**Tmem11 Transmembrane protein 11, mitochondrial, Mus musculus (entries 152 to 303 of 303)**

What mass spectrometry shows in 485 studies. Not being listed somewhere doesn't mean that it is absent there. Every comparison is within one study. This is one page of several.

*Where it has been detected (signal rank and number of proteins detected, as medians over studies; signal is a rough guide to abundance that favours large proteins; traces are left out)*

  bone marrow [#3300 of 7600 (2 studies, 2000 to 4600)]
  induced regulatory T cells [#2300 of 3800 (1 study)]
  proximal colon [#2900 of 5900 (1 study)]
  CD8+ T cells [#3100 of 6700 (9 studies, middle half 2800 to 3800)]
  BMA3.1A7 cells [#2900 of 5500 (1 study)]
  cortical cultures (Mus musculus with Human alphaherpesvirus 1) [#2500 of 4100 (1 study)]
  distal colon [#3000 of 6000 (1 study)]
  posterior presomitic mesoderm [#3400 of 7400 (1 study)]
  head [#3000 of 5800 (1 study)]
  immortalized macrophages [#2800 of 4900 (1 study)]
  bEnd.3 cells [#2900 of 5300 (2 studies, 2700 to 3100)]
  lung tumor [#3000 of 5500 (1 study)]
  LLC cells [#2900 of 5500 (1 study)]
  ileum [#3100 of 6100 (1 study)]
  astrocytes [#3300 of 6800 (2 studies, 1700 to 4900)]
  podocytes [#2400 of 3500 (1 study)]
  iKras PDAC cells [#2900 of 5100 (1 study)]
  NCU10K cells [#2400 of 3600 (1 study)]
  spermatocytes [#3400 of 7000 (1 study)]
  glomerulus [#3200 of 6200 (2 studies, 1500 to 4900)]
  activated B cells [#3600 of 7800 (2 studies, 3400 to 3800)]
  B16 cells [#3100 of 5600 (1 study)]
  AML cells [#3100 of 5600 (1 study)]
  retinal progenitor cells [#2900 of 4700 (1 study)]
  MIN6 cells [#3800 of 8300 (1 study)]
  colon epithelium (Mus musculus with Citrobacter rodentium) [#3300 of 6300 (1 study)]
  Ba/F3 cells [#3200 of 5700 (1 study)]
  γδT17 cells [#3400 of 6100 (1 study)]
  sublingual gland [#2700 of 3900 (1 study)]
  Th17 cells [#3400 of 6000 (1 study)]
  spleen B cells [#3400 of 5900 (2 studies, 2900 to 3800)]
  colon (Mus musculus with Citrobacter rodentium) [#3000 of 4700 (1 study)]
  cultured hippocampal neurons [#2900 of 4400 (1 study)]
  blood progenitor cells [#4000 of 8300 (1 study)]
  fibroblasts [#3500 of 6400 (2 studies, 3100 to 3900)]
  jejunum [#3300 of 5400 (3 studies, 1500 to 3300)]
  B16-F10 cells [#3800 of 7400 (1 study)]
  cytotoxic T cells [#3700 of 6800 (3 studies, 3100 to 4300)]
  diaphragm [#3500 of 6100 (1 study)]
  bone marrow pro/pre-B cells [#2900 of 4200 (1 study)]
  calvarial osteoblasts [#3200 of 4800 (1 study)]
  round spermatids [#3600 of 6100 (2 studies, 3500 to 3600)]
  intestine [#4000 of 7800 (2 studies, 3000 to 5000)]
  lymph node T cells [#3800 of 7000 (1 study)]
  pericytes [#3400 of 5000 (1 study)]
  N9 microglia [#3800 of 6300 (1 study)]
  cortical astrocytes [#3900 of 6500 (1 study)]
  liver sinusoidal endothelial cells [#3900 of 6500 (1 study)]
  mini-oocytes [#3800 of 6000 (1 study)]
  blood myeloid cells [#3800 of 6000 (1 study)]
  MutuDC cells [#4000 of 6400 (1 study)]
  hepatoma cells [#4600 of 8600 (1 study)]
  CGR8 cells [#3900 of 6000 (1 study)]
  preosteoclasts [#3700 of 5600 (1 study)]
  NSC-34 cells [#4000 of 6300 (1 study)]
  forebrain [#4600 of 7600 (1 study)]
  B cells [#4200 of 6000 (1 study)]
  bone marrow inflammatory monocytes [#4500 of 6700 (1 study)]

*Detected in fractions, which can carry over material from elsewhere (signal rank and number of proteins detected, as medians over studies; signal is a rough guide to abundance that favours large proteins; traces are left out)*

  brown adipocytes, mitochondria [#310 of 3200 (1 study)]
  brain, mitochondria [#320 of 1900 (1 study)]
  heart, mitochondria [#360 of 1500 (2 studies, 330 to 380)]
  stem cells, chromatin [#600 of 4300 (1 study)]
  cerebral cortex, synaptosomes [#840 of 8100 (1 study)]
  hippocampus, synaptosomes [#730 of 5000 (3 studies, 680 to 1100)]
  C2C12 cells, nucleus [#880 of 5800 (1 study)]
  hippocampus, P2 membrane fraction [#620 of 2900 (1 study)]
  striatum, synaptic membranes [#620 of 2400 (1 study)]
  striatum, synaptosomes [#1200 of 7800 (1 study)]
  small intestinal epithelial cells, membranes [#1100 of 6400 (1 study)]
  heart, membranes [#760 of 2700 (1 study)]
  frontal cortex, synaptosomes [#810 of 3000 (1 study)]
  embryonic stem cells, nucleus [#1200 of 6700 (1 study)]
  retina, membranes [#970 of 4200 (1 study)]
  hepatic stellate cells, membranes [#940 of 3900 (1 study)]
  cortical neuron soma, soma [#1200 of 5800 (1 study)]
  liver, nuclear extract [#1300 of 6500 (1 study)]
  bone marrow, membranes [#1500 of 8500 (1 study)]
  lung, nuclear extract [#1400 of 7400 (1 study)]
  cortical neuron neurites, neurites [#1200 of 4500 (1 study)]
  brain microvessels, microvascular fragments [#1800 of 9100 (1 study)]
  C2C12 cells, cytoplasm [#1700 of 6900 (1 study)]

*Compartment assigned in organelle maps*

  mitochondrion [cortical neurons, liver, E14TG2a cells, RAW264.7 cells]

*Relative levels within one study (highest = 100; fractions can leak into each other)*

  right ventricle 100, right atrium 80, left atrium 76, left ventricle 34
  kidney 100, lung 52, spleen 31, thymus 24
  brain 100, skeletal muscle 74, heart 66, stomach 51, down to kidney 18
  dorsal spinal cord 100, paw skin 47, sciatic nerve 30, dorsal root ganglion 29
  fractions of 4T1 cells: blebbisomes 100, 2800 g pellet 50, motile vesicles 24, large extracellular vesicles 10

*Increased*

  4 weeks vs 1 week of age, in brain of C57BL/6J mice: 1.9× (n=9)
  cold (6 °C) for 7 days vs thermoneutrality (30 °C), in crude mitochondrial fraction from brown adipose tissue of adult mice: quantified only in cold 7 d (n=3)
  Zbed6 knockout vs wild type, in C2C12 mouse myoblast cells: 1.6×
  CD3/CD28 activation for 24 h vs non-stimulated, empty vector, in primary CD4+ T cells from mice transduced with an empty vector: 1.7× (n=4)
  CD3/CD28 activation for 48 h vs non-stimulated, empty vector, in primary CD4+ T cells from mice transduced with an empty vector: 2× (n=4)
  CYLD-deficient vs wild-type, day 3 of reprogramming, in mouse embryonic fibroblasts and early iPSC colonies during reprogramming with Yamanaka factors: 1.5× (n=3)
  day 3 vs day 0 of reprogramming, CYLD-deficient, in mouse embryonic fibroblasts and early iPSC colonies during reprogramming with Yamanaka factors: 1.5× (n=3)
  COX10 knockout vs wild type, in gastrocnemius muscle of adult male mice: 1.7× (n=3)
  Polrmt knockout vs control, in Percoll-purified mitochondria from hearts of mice: 1.7× (n=9)
  Tfam knockout vs control, in Percoll-purified mitochondria from hearts of mice: 2.1× (n=2)
  Mterf4 knockout vs control, in Percoll-purified mitochondria from hearts of mice: 2.7× (n=4)
  Lrpprc knockout vs control, in Percoll-purified mitochondria from hearts of mice: 1.7× (n=3)
  Twnk knockout vs control, in Percoll-purified mitochondria from hearts of mice: 1.7× (n=3)
  Pam3CSK4 priming then transfected Kdo2-lipid A vs untreated, in immortalized bone-marrow-derived macrophages from mice: 2.5× (n=3)
  4 weeks vs 1 week of age, in kidney of C57BL/6J mice: 1.7× (n=10)
  IMT vs vehicle, both on a high-fat diet, in liver tissue of adult male C57BL/6N mice on a high-fat diet: 1.7× (n=3)
  IMT vs vehicle, both on a chow diet, in ultrapure mitochondria isolated from liver of adult male C57BL/6N mice on a chow diet: 1.6× (n=3)
  IMT vs vehicle, both on a high-fat diet, in ultrapure mitochondria isolated from liver of adult male C57BL/6N mice on a high-fat diet: 1.7× (n=3)
  lanifibranor (30 mg/kg, 21 days) vs vehicle, in liver of female Lal-/- (lysosomal acid lipase-deficient) mice: 2× (n=4)
  IgE and IL-33 vs untreated, in cultured primary mouse mast cells: 2× (n=4)
  IL-4 and IL-33 vs untreated, in cultured primary mouse mast cells: 1.7× (n=4)
  IgE, IL-4 and IL-33 vs untreated, in cultured primary mouse mast cells: 2× (n=4)
  osmotic stress (sucrose 450 mosm/L, 24 h) vs control medium, both mock transfected, in mouse embryonic fibroblast (MEF) cells: 1.8× (n=5)
  osmotic stress (sucrose 450 mosm/L, 24 h) vs control medium, both Bpgm knockdown, in mouse embryonic fibroblast (MEF) cells: 1.8× (n=5)
  Ndufs4 knockout vs non-targeting control, in allograft tumors of mouse melanoma cells grown in C57BL/6 mice: 1.3× (n=4)
  siRNA knockdown vs negative control siRNA, in cultured NG2-positive pericytes from mouse skin: 1.5× (n=3)
  24 h 2D culture of primary hepatocytes vs whole liver, in primary hepatocytes isolated from liver of adult male C57BL/6NTac mice and 2D-cultured vs liver of adult male C57BL/6NTac mice: quantified only in Cultured 24 h (n=8)
  high-fat diet vs control diet, in subcutaneous white adipose tissue of adult male C57BL/6 mice: 1.6× (n=6)
  high-fat diet in low responders vs control diet, in subcutaneous white adipose tissue of adult male C57BL/6 mice: 1.5× (n=5)
  cold (5 °C) vs thermoneutral (30 °C), 3 weeks, in subcutaneous white adipose tissue of male C57BL/6J mice: 2.6× (n=5)
  hypoxia vs normoxia, wild type, in murine T cells: 1.7× (n=4)

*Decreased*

  mTOR inhibitor (5 days) vs normal E4.5, in single pre-implantation mouse embryos: 1.6× (n=4)
  wild-type C. rodentium-attached cells (6 dpi) vs uninfected, in EpCAM+ colonic epithelial cells sorted from distal colon of C57BL/6 mice: 1.3× (n=3)
  Usp30 knockout vs wild type, IL-2 maintained, in in vitro activated cytotoxic T lymphocytes from mouse, maintained in IL-2: 3.6× (n=4)
  Usp30 knockout vs wild type, both restimulated with anti-CD3 for 4.5 h, in in vitro activated cytotoxic T lymphocytes from mouse, maintained in IL-2: 2.5× (n=4)
  Usp30 knockout vs wild type, both restimulated with anti-CD3 for 4.5 h plus cycloheximide, in in vitro activated cytotoxic T lymphocytes from mouse, maintained in IL-2: 3.3× (n=4)
  Rbm20 P635L knock-in vs wild type, in NP-40 soluble fraction of left ventricles of 14-17 week old mice: 1.5× (n=6)
  Rbm20 R636Q knock-in vs wild type, in NP-40 soluble fraction of left ventricles of 14-17 week old mice: 1.6× (n=6)
  CMTR1 conditional knockout (Emx1-Cre) vs wild type, in hippocampus of 10-week-old male mice: 1.3× (n=4)
  unilateral ureteral obstruction vs sham operation, in kidney of adult mice: 2.3× (n=5)
  postnatal day 5 vs day 2, in oocytes isolated from mouse ovaries: 1.5× (n=6)
  Pkp2 conditional knockout vs control, in right ventricle of mice: 1.4× (n=5)
  smooth muscle-specific LRP1 knockout vs wild type, in superior mesenteric artery of 14-week-old mice: quantified only in wild type (n=4)
  high-fat diet vs control diet, in visceral white adipose tissue of adult male C57BL/6 mice: 1.5× (n=6)

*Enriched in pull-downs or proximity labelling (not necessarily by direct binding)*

  BirA*-LSD1 pull-down vs BirA*-NLS, retinoic acid for 24 h, in streptavidin pull-downs from mouse embryonic stem cells stably expressing BirA* fusion proteins: 2.1× (n=4)
  HRP-coated E. coli phagosome labeling vs unlabeled E. coli control, in phagosome lumen proximity-labeling pull-downs from immortalized mouse bone marrow-derived macrophages: quantified only in HRP E. coli (n=3)
  RACK2 pull-down vs beads without RACK2, both with 10 uM KIKIC peptide, in pull-downs with avidin beads from mouse liver lysate: 2.1× (n=2)
  APEX2 labeling vs APEX2-negative control, in streptavidin pull-downs from striatum of adult mice with APEX2 expressed in dopaminergic neurons: quantified only in Str APEX2 (n=4)

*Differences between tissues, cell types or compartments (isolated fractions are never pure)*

  MoVes vs small EVs, in extracellular vesicles from mouse 4T1 breast cancer cells: quantified only in MoVes (n=3)
  MoVes vs large EVs, in extracellular vesicles from mouse 4T1 breast cancer cells: 2.1× higher (n=3)
  dorsal spinal cord vs dorsal root ganglia, in Mus musculus: 3.2× higher (n=6)
  kidney vs liver, ZT4, in Mus musculus nuclear extract: 1.8× lower (n=3)
  left atrium vs left ventricle, in heart tissue of mice: 2.3× higher (n=3)
  liver vs brain, in Mus musculus: 1.5× lower (n=2)
  liver vs brain, in Mus musculus: 1.4× lower (n=2)
  lung vs kidney, in Mus musculus: 2.1× lower (n=3)
  mesangial cells vs endothelial cells, in Mus musculus: 1.8× higher (n=5)
  pDC vs cDC2, in Mus musculus: 1.6× higher (n=4)
  outer nuclear layer vs photoreceptor segments, in control mice, in Mus musculus: 14× lower (n=6)

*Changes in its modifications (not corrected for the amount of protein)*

  S16 phosphorylation (Q8BK08): dexamethasone vs untreated, both insulin-stimulated, in mouse 3T3-L1 adipocytes differentiated in culture: 3.1× higher (n=4)
  S16 phosphorylation (Q8BK08): antimycin A vs untreated, both insulin-stimulated, in mouse 3T3-L1 adipocytes differentiated in culture: 6.3× higher (n=4)
  S16 phosphorylation (Q8BK08): dexamethasone vs untreated, both unstimulated, in mouse 3T3-L1 adipocytes differentiated in culture: 2× higher (n=4)
  S16 phosphorylation (Q8BK08): antimycin A vs untreated, both unstimulated, in mouse 3T3-L1 adipocytes differentiated in culture: 4.2× higher (n=4)
  S16 phosphorylation (Q8BK08): human ULK1 re-expression vs vector control, both starved in HBSS, in ULK1/ULK2 double knockout mouse embryonic fibroblasts: 1.9× higher (n=5)
  S16 phosphorylation (Q8BK08): 4OHT induction of cRAF-ErT2 (2 h) vs non-induced, both with DMSO, in Erk1-knockout, Erk2-null mouse embryonic stem cells expressing analogue-sensitive Erk2 Q103A and inducible cRAF-ErT2: 1.4× lower (n=3)